# Small-molecule composition of subcutaneous white fat from aged male floxed-control mice (GC-MS)

Subcutaneous white adipose tissue from male floxed-control mice aged about 13 to 14 months was extracted in methanol/water after a 6-hour fast. The extract was profiled by targeted GC-MS of trimethylsilyl derivatives. These animals are controls for mice lacking estrogen receptor alpha in heart muscle cells.

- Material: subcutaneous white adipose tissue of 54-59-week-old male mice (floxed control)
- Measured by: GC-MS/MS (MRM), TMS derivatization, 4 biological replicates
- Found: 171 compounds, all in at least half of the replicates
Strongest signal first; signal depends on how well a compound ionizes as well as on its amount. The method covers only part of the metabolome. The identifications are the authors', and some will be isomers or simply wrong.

- myo-Inositol
- Mannose
- Palmitic acid
- Oleic acid
- Urea
- N-Acetylgalactosamine
- Leucine
- Valine
- N-Acetylalanine
- Galactose
- Proline
- Serine
- Stearic acid
- Glycerol
- Linoleic acid
- Isoleucine
- N-Acetylglucosamine
- Glycine
- Glutamic acid
- Threonic acid
- Lactic acid
- Nicotinamide
- Glycerol 3-phosphate
- Threonine
- Cysteine
- Alanine
- Glutamine
- Palmitoleic acid
- Phenylalanine
- Inosine
- Citric acid
- 3-Hydroxybutyric acid
- Benzoic acid
- N-Formylmethionine
- Elaidic acid
- Hypoxanthine
- Nonanoic acid
- Phosphoethanolamine
- Ethanolamine
- Succinic acid
- Pyroglutamic acid
- Glyceric acid
- Aspartic acid
- Lysine
- Tyrosine
- 3-Aminoglutaric acid
- Creatinine
- Sarcosine
- Spermidine
- 4-Hydroxyproline
- EPA
- 3-Hydroxyisobutyric acid
- Glycolic acid
- Xanthine
- Arachidonic acid
- Psicose
- Aminoadipic acid
- Ornithine
- Oxalic acid
- Uric acid
- Uracil
- Sorbose
- Pantothenic acid
- 2-Aminopimelic acid
- Fumaric acid
- Glyceraldehyde
- Caprylic acid
- Hydroxypropionic acid
- Lauric acid
- Arginine
- Malic acid
- Cholesterol
- Sucrose
- Heptadecanoic acid
- 4-Hydroxybenzoic acid
- Leucic acid
- Capric acid
- Trehalose
- Acetoacetic acid
- Asparagine
- Uridine
- Putrescine
- Dihydrouracil
- Adenosine
- Hypotaurine
- beta-Alanine
- 2-Hydroxyisobutyric acid
- 3-Phosphoglyceric acid
- 3-Hydroxyisovaleric acid
- MG O-18:0
- GABA
- Adenine
- Galacturonic acid
- Glutathione
- Methionine
- Dimethylglycine
- Tryptophan
- Lactitol
- Docosahexaenoic acid
- 2-Hydroxybutyric acid
- Tagatose
- Histamine
- N-Acetylaspartic acid
- Glucose 6-phosphate
- 1,5-Anhydrosorbitol
- Glutaric acid
- Tryptamine
- Sedoheptulose 7-phosphate
- Ethylmalonic acid
- Xylose
- Phosphoenolpyruvic acid
- Xylitol
- Octopamine
- Isocitric acid
- 1-Hexadecanol
- Fucose
- Gluconic acid
- Mannose 6-phosphate
- Guanosine
- Dopamine
- Rhamnose
- Adipic acid
- Ribitol
- 2-Hydroxy-3-methylbutyric acid
- Pyruvic acid
- Arabitol
- Azelaic acid
- Itaconic acid
- Isomaltose
- Cadaverine
- Nicotinic acid
- N-Acetylserine
- 2-Phosphoglyceric acid
- Xanthosine
- N-Acetylglutamine
- Erythrulose
- Phenylacetic acid
- Hydroxyphenyllactic acid
- 2-Hydroxyglutaric acid
- D-2-Aminobutyric acid
- Citramalic acid
- 5-Aminopentanoic acid
- Maltitol
- 2-Glycerophosphoric acid
- Fructose 1-phosphate
- Glycyl-glycine
- cis-Aconitic acid
- Histidine: found in 3 of 4
- Thymine
- 5-Methoxytryptamine
- Acetylglycine
- Methylsuccinic acid
- Glutamic acid gamma-methyl ester
- Threitol
- Oxaloacetic acid
- Fructose 6-phosphate
- Guanine
- Tartaric acid
- Phenyllactic acid
- Homocysteine
- Mesaconic acid
- Maleic acid
- 4-Hydroxyphenylacetic acid
- Methylmalonic acid
- Cystathionine
- 7-Methylguanine
- Allantoin
- Pimelic acid
- Kynurenine
- Homoserine
- 3-Hydroxyanthranilic acid

Intact triglycerides are not captured by this method.